SAUSA300_0655, Probable transcriptional regulatory protein SAUSA300_0655 in Staphylococcus aureus

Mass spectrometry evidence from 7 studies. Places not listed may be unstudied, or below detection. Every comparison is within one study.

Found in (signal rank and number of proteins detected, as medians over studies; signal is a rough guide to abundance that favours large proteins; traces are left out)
cultured cells — no. 240 of 1400 (7 studies, 160 to 730)

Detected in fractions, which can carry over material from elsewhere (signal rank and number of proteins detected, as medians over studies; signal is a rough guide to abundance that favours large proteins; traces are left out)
cultured cells, culture medium — no. 290 of 1400 (1 study)

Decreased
6 h vs 3 h of growth [secreted proteins from Staphylococcus aureus USA300 LAC cultures grown in TSB]: 2.5× (n=4)
growth in milk vs growth on BHI [Staphylococcus aureus JE2 (MRSA) cultures grown on agar]: 4.7× (n=5)
growth in milk vs growth on bovine serum [Staphylococcus aureus JE2 (MRSA) cultures grown on agar]: 2.9× (n=5)